**PSMD11 (26S proteasome non-ATPase regulatory subunit 11) in Sus scrofa**

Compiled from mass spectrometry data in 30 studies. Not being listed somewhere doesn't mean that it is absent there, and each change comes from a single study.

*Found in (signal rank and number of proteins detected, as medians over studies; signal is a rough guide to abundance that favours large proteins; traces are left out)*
- pancreatic ductal organoids  #530 of 8300 (1 study)
- anterior pituitary cells  #620 of 6400 (1 study)
- left ventricle  #610 of 5000 (1 study)
- left atrium  #630 of 5200 (1 study)
- longissimus dorsi muscle  #640 of 5100 (1 study)
- peripheral blood mononuclear cells  #480 of 2800 (1 study)
- right ventricle  #650 of 5000 (1 study)
- right atrium  #690 of 5200 (1 study)
- caudate nucleus  #690 of 5100 (1 study)
- granulosa cells  #600 of 3700 (2 studies, 320 to 880)
- pancreas  #820 of 6500 (2 studies, 660 to 980)
- cerebral cortex  #690 of 4600 (1 study)
- distal colon  #660 of 3200 (1 study)
- endometrium  #860 of 5100 (1 study)
- lung upper lobe  #650 of 2900 (1 study)
- IPEC-J2 cells  #550 of 2000 (1 study)
- lung lower lobe  #690 of 3200 (1 study)
- ileum  #700 of 3300 (1 study)
- airway leukocytes  #660 of 2400 (1 study)
- jejunum (Sus scrofa domesticus with Porcine epidemic diarrhea virus)  #480 of 1300 (1 study)
- lung  #900 of 4200 (2 studies, 520 to 1300)
- stomach fundus  #680 of 2400 (1 study)
- jejunum  #840 of 3500 (1 study)
- IPEC-J2 cells (Sus scrofa with Salmonella enterica)  #710 of 2100 (1 study)
- kidney  #900 of 3300 (1 study)
- jejunum  #580 of 1300 (1 study)
- sperm  #680 of 1800 (1 study)
- sperm  #670 of 1700 (1 study)
- heart left ventricle  #990 of 3500 (1 study)
- liver  #1000 of 3700 (2 studies)
- skeletal muscle  #960 of 3000 (1 study)
- breast  #880 of 2200 (1 study)
- duodenum  #1100 of 3500 (1 study)
- cecum  #1100 of 3500 (1 study)
- small intestine submucosa  #700 of 1300 (1 study)
- lung  #1400 of 4600 (1 study)
- stomach pylorus  #1200 of 3000 (1 study)
- heart  #1200 of 2400 (1 study)
- proximal colon  #1500 of 3500 (1 study)
- vocal fold  #1100 of 1600 (1 study)

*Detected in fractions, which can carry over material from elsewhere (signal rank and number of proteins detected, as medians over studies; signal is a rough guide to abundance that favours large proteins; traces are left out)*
- liver, microsomes  #320 of 1600 (1 study)
- liver, microsomes  #480 of 1800 (1 study)

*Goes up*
- 6 months vs 0 months old, small-body Lijiang pigs — longissimus dorsi muscle of small-body Lijiang pigs — 1.6× (n=3)